# CDH18, Cadherin-18, Homo sapiens [Q13634]

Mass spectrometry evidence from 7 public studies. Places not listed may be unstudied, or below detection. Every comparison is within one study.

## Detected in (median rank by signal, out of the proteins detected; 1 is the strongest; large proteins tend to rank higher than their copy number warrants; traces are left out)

  cerebrospinal fluid: no. 600 of 1200 (4 studies, 390 to 740)
  prefrontal cortex: no. 3800 of 8500 (1 study)
  HUVEC: no. 4000 of 6500 (1 study)

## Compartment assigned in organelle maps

  plasma membrane: iNeurons